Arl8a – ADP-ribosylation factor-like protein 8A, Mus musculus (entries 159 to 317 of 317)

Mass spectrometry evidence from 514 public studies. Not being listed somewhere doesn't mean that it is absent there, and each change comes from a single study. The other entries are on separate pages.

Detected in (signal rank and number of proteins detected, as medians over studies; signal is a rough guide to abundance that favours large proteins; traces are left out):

* lung tumor  no. 1900 of 5000 (2 studies, 1300 to 2600)
* neural retina  no. 2200 of 6200 (2 studies, 1000 to 3300)
* ileum  no. 1700 of 3800 (2 studies, 570 to 2800)
* cardiomyocytes  no. 2000 of 5500 (1 study)
* stomach  no. 2400 of 7700 (3 studies, 1700 to 4200)
* pancreas  no. 2400 of 7400 (2 studies, 940 to 3900)
* cerebrospinal fluid  no. 1300 of 2200 (1 study)
* kidney abscess (Mus musculus with Staphylococcus aureus)  no. 1300 of 2100 (1 study)
* left ventricle  no. 2000 of 4900 (3 studies, 1100 to 2100)
* cecal submucosal edema  no. 1300 of 2100 (1 study)
* Paneth cells (Mus musculus with Salmonella enterica)  no. 2000 of 4600 (1 study)
* colon  no. 2000 of 4800 (5 studies, 1200 to 2600)
* thalamus  no. 2100 of 5200 (2 studies, 900 to 3300)
* bone marrow neutrophils  no. 1900 of 4000 (3 studies, 1200 to 2100)
* CD8+ T cells  no. 2500 of 6800 (10 studies, middle half 1800 to 3600)
* neocortex  no. 2200 of 5100 (1 study)
* γδT17 cells  no. 2400 of 6100 (1 study)
* epididymal white adipose tissue  no. 2100 of 4800 (3 studies, 1600 to 2200)
* Y1 cells  no. 1800 of 3400 (1 study)
* small intestine  no. 2400 of 6000 (2 studies, 2000 to 2800)
* liver  no. 2200 of 5300 (32 studies, middle half 1600 to 3200)
* skin  no. 1600 of 2600 (3 studies, 350 to 2500)
* neural progenitor cells  no. 2200 of 4600 (2 studies, 1500 to 2900)
* skeletal muscle  no. 1900 of 3400 (6 studies, 790 to 2900)
* Purkinje cells  no. 1700 of 2600 (1 study)
* podocytes  no. 2400 of 5500 (2 studies, 680 to 4100)
* B cells  no. 2700 of 6800 (2 studies, 940 to 4500)
* intestinal organoids  no. 2300 of 4600 (1 study)
* quadriceps muscle  no. 2100 of 4000 (1 study)
* alveolar type 2 cells  no. 2100 of 3700 (1 study)
* LM3 cells  no. 2600 of 5800 (1 study)
* ovary  no. 2900 of 6900 (2 studies, 2500 to 3200)
* full-grown oocytes  no. 2000 of 3400 (1 study)
* NIH-3T3 cells  no. 2700 of 5800 (4 studies, 2000 to 3600)
* gastric epithelial cells  no. 2300 of 4400 (1 study)
* blood basophils  no. 2200 of 3700 (1 study)
* olfactory bulb  no. 2200 of 3600 (3 studies, 1700 to 2900)
* MutuDC cells  no. 2900 of 6400 (1 study)
* reticulocytes  no. 1900 of 2700 (1 study)
* pericytes  no. 2600 of 5000 (1 study)
* embryo head  no. 3200 of 7400 (1 study)
* intestine  no. 3300 of 7600 (3 studies, 600 to 5000)
* hippocampal CA pyramidal cell layer  no. 2300 of 3800 (1 study)
* ML-1 cells  no. 3200 of 7000 (1 study)
* lung adenocarcinoma cells  no. 2900 of 5500 (1 study)
* lens  no. 2200 of 3200 (1 study)
* left atrium  no. 2800 of 5300 (2 studies, 2500 to 3100)
* back skin  no. 2400 of 3600 (1 study)
* KP-1 cells  no. 2400 of 3600 (1 study)
* spleen T cells  no. 2300 of 3300 (1 study)
* immortalized bone marrow-derived macrophages  no. 2700 of 4400 (1 study)
* heart left ventricle  no. 2900 of 5100 (2 studies, 2600 to 3200)
* NCU10K cells  no. 2500 of 3600 (1 study)
* bone marrow monocytes  no. 2600 of 4100 (1 study)
* fibroblasts  no. 3300 of 6400 (2 studies, 3100 to 3500)
* dentate gyrus granule cell layer  no. 2600 of 3700 (1 study)
* NSC-34 cells  no. 3400 of 6300 (1 study)
* B16-F10 cells  no. 3600 of 7400 (1 study)
* right atrium  no. 3200 of 5500 (2 studies, 2900 to 3500)
* bone marrow inflammatory monocytes  no. 3500 of 6700 (1 study)
* distal colon  no. 3300 of 6000 (1 study)
* MH22a cells  no. 3500 of 6300 (1 study)
* proximal colon  no. 3400 of 5900 (1 study)
* CD4+ T cells  no. 3700 of 7100 (6 studies, 1500 to 4500)
* preMegE bone marrow progenitors  no. 2900 of 4200 (1 study)
* mammary xenograft tumor (Homo sapiens with Mus musculus)  no. 4100 of 8100 (1 study)
* hepatocytes  no. 3900 of 7100 (2 studies, 2600 to 5300)
* colon epithelial cells  no. 4000 of 6800 (1 study)
* Th17 cells  no. 3900 of 6000 (1 study)
* pancreatic cancer cells  no. 4400 of 7100 (1 study)
* Th2 cells  no. 4600 of 7100 (1 study)
* pluripotent stem cells  no. 4700 of 7000 (1 study)

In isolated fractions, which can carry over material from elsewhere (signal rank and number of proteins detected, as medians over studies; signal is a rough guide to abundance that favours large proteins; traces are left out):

* lung, extracellular vesicles  no. 240 of 3600 (1 study)
* brain, extracellular vesicles  no. 270 of 2500 (2 studies, 260 to 280)
* hippocampus, cytosol  no. 500 of 7800 (1 study)
* bone marrow-derived macrophages, phagosomes  no. 270 of 2100 (1 study)
* RAW264.7 cells, phagosomes  no. 320 of 2800 (1 study)
* cerebral cortex, cytosol  no. 560 of 8200 (1 study)
* striatum, synaptosomes  no. 580 of 7800 (1 study)
* brain, synaptoneurosomes  no. 500 of 4300 (1 study)
* cortical neurons, axons  no. 270 of 1100 (1 study)
* striatum, synaptic membranes  no. 420 of 2400 (1 study)
* brain endothelial cells, extracellular vesicles  no. 610 of 4900 (1 study)
* cortical neuron neurites, neurites  no. 610 of 4500 (1 study)
* inferior colliculus, synaptosome-enriched P2 fraction  no. 630 of 4700 (1 study)
* synaptosomes  no. 510 of 3000 (1 study)
* brain microvessels, microvascular fragments  no. 900 of 9100 (1 study)
* hippocampus, synaptosomes  no. 690 of 5000 (3 studies, 370 to 1400)
* brain, synaptic vesicles  no. 600 of 3100 (1 study)
* cerebral cortex, synaptosomes  no. 880 of 6400 (2 studies, 410 to 1300)
* cortical neuron soma, soma  no. 860 of 5800 (1 study)
* GT1-7 cells, light organelle pellet  no. 740 of 3500 (1 study)
* embryonic fibroblasts, membranes  no. 860 of 3700 (1 study)
* retina, membranes  no. 960 of 4200 (1 study)
* hippocampus, P2 membrane fraction  no. 830 of 2900 (1 study)
* bone marrow, membranes  no. 1500 of 8500 (1 study)
* spinal cord, insoluble fraction  no. 1000 of 3800 (1 study)
* astrocytes, culture medium  no. 990 of 3400 (1 study)
* brown adipose tissue, mitochondria  no. 1200 of 4300 (1 study)
* primary myoblasts, cytoplasm  no. 1100 of 3800 (1 study)

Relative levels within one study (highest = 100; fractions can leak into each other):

* brain 100, kidney 51, liver 30
* lung 100, spleen 53, kidney 45, thymus 13
* cultured microglia 100, BV-2 cells 77, microglia 30
* brain 100, kidney 56, liver 42
* cortical microglia nucleus 100, cortical oligodendrocytes nucleus 89, cortical neurons nucleus 25
* brain 100, lung 74, spleen 53, stomach 49, down to kidney 32

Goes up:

* high-fat diet vs normal chow diet — aorta arch of adult male Ldlr-/- mice — 1.6x (n=5)
* 5 uM corticosterone (24 h) vs medium control — mouse brain endothelial bEnd.3 cells — 1.6x (n=5)
* CD3/CD28 activation for 48 h vs non-stimulated, empty vector — primary CD4+ T cells from mice transduced with an empty vector — 1.7x (n=4)
* 72 h vs 0 h — mouse embryonic stem cell-derived gastruloids — 1.5x (n=3)
* 96 h vs 0 h — mouse embryonic stem cell-derived gastruloids — 1.5x (n=3)
* hypoxia (10% O2) 48 h vs normoxia — mouse HL-1 cardiomyocyte cells — 1.8x (n=3)
* day 4 neutrophils vs day 0 progenitors, control cells — neutrophils differentiated from mouse Hoxb8 cells for 4 days vs mouse Hoxb8 cell-derived progenitors, before differentiation — 4.2x (n=3)
* Slc33a1 knockout with empty vector vs Slc33a1 cDNA add-back — Slc33a1 knockout KPK mouse lung cancer cells — 1.3x (n=3)
* high-fat diet with ethanol in drinking water vs untreated — peptidisc membrane protein library from liver of mice — 2.3x (n=3)
* hepatocyte-specific Atg7 knockout vs control — cytoplasmic fraction of livers from 3-month-old C57BL/6 mice — 2x
* hepatocyte Atg7 knockout with p62 S351A vs control — cytoplasmic fraction of livers from 3-month-old C57BL/6 mice — 2.3x
* 450 mOsm/l medium vs 350 mOsm/l control, both at 37 °C — quiescent primary lung fibroblasts from mice, grown to confluence in culture — 1.5x (n=2)
* IgE and IL-4 vs untreated — cultured primary mouse mast cells — 1.6x (n=4)
* E15.5 vs E14 — neocortex lysate of CD-1 mice — 3.3x (n=3)
* beta-cell Atg7 knockout vs littermate control — islets of Langerhans from young adult mice — 1.6x (n=3)
* Pkp2 conditional knockout vs control — right ventricle of mice — 1.4x (n=5)
* 4 weeks vs 1 week of age — spleen of C57BL/6J mice — 1.8x (n=10)
* human aromatase overexpression (AROM+) vs wild type — testis of 11-month-old male mice — 1.8x (n=3)

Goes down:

* anti-IgM + IL-4 (40 h) vs naive — B cells purified from lymph nodes of adult C57BL/6 mice — 1.6x (n=3)
* blastocyst vs full-grown oocyte — blastocysts from C57BL/6J female x PWK/PhJ male mice, cultured in vitro from 8-cell embryos vs full-grown oocytes of C57BL/6J female mice — quantified only in Full-grown oocyte (n=2)
* Clpp knockout plus Lonp1 knockdown vs control — immortalized mouse embryonic fibroblasts — quantified only in control (n=3)
* Lonp1 siRNA knockdown vs non-targeting siRNA, both in Clpp knockout cells — immortalized mouse embryonic fibroblasts — quantified only in CLPP KO (n=3)
* serum/LIF steady state vs 2iL ground state — mouse E14Tg2a embryonic stem cells — 2.4x (n=3)
* epiblast-like stem cells (72 h) vs 2iL ground state — mouse E14Tg2a embryonic stem cells — 1.8x (n=3)
* 2iL to serum/LIF for 3 days vs 2iL — mouse E14Tg2a embryonic stem cells — 1.8x (n=3)
* 2iL to serum/LIF for 7 days vs 2iL — mouse E14Tg2a embryonic stem cells — 1.8x (n=3)
* Borcs7 knockout vs vector control — Hoxb8-derived mouse macrophages — 1.7x (n=8)
* Pam3CSK4 priming then transfected Kdo2-lipid A vs untreated — immortalized bone-marrow-derived macrophages from mice — 2x (n=3)
* wild-type Citrobacter rodentium infection vs uninfected — intestinal epithelial cells isolated from the colon of mice — 1.7x (n=2)
* ethanol vs untreated, in Bbs4 knockout cells — mouse kidney medullary (KM) cells — quantified only in Bbs4 KO untreated (n=3)
* DEN-induced tumor vs saline-treated liver — mitochondria isolated from liver of adult C3H/HeJ mice — 18x (n=8)
* NPLC0393 vs no NPLC0393, both with CCl4 — liver of male C57BL/6 mice — 1.5x (n=3)
* chronic hypoxia vs standard chow diet (normoxia) — right ventricle of adult mice — 1.9x (n=4)
* smooth muscle-specific LRP1 knockout vs wild type — superior mesenteric artery of 14-week-old mice — 2.3x (n=4)
* Mov10l1 conditional knockout vs littermate control — testes of adult mice — 5.7x (n=5)

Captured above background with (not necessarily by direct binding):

* LysoTag lysosome IP vs mock IP — anti-HA pull-downs from homozygous VPS35 D620N knock-in mouse embryonic fibroblasts — 13x (n=6)
* LysoTag (L+) lysosome IP vs control (L-) IP — lysosome immunoprecipitates from liver of adult mice — 92x (n=3)
* TMEM192-3xHA anti-HA LysoIP vs untagged background, cells without human APOE — anti-HA lysosome immunoprecipitates from mouse Neuro-2a neuroblastoma cells — 31x (n=3)
* TMEM192-3xHA anti-HA LysoIP vs untagged background, cells expressing human APOE3 — anti-HA lysosome immunoprecipitates from mouse Neuro-2a neuroblastoma cells — 40x (n=3)
* TMEM192-3xHA anti-HA LysoIP vs untagged background, cells expressing human APOE4 — anti-HA lysosome immunoprecipitates from mouse Neuro-2a neuroblastoma cells — 44x (n=3)

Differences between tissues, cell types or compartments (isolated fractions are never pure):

* brain capillary fraction vs whole brain lysate — Mus musculus — 2.1x lower (n=4)
* GFP-positive interneurons vs GFP-negative cells, both from sham mice — Mus musculus — 3.1x lower (n=6)
* oligodendrocyte nuclei vs neuronal nuclei — Mus musculus nucleus — 3.7x higher (n=4)
* kidney vs brain — Mus musculus — 2x lower (n=2)
* kidney vs brain — Mus musculus — 1.8x lower (n=2)
* Lgr5-high cells vs Lgr5-low cells — Mus musculus — 2.4x higher (n=12)
* liver vs brain — Mus musculus — 3.4x lower (n=2)
* liver vs brain — Mus musculus — 2.4x lower (n=2)
* lung vs kidney — Mus musculus — 1.8x higher (n=3)
* lung vs liver — Mus musculus membranes — 5.7x higher (n=3)
* tendon vs central muscle — soleus muscle of mice, dissected into parts — 3.9x higher (n=4)
* thymus vs spleen — Mus musculus — 4.6x lower (n=3)

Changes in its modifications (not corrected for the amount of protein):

* S150 phosphorylation (Q8VEH3): human ULK1 re-expression vs vector control, both starved in HBSS — ULK1/ULK2 double knockout mouse embryonic fibroblasts — 9.6x higher (n=5)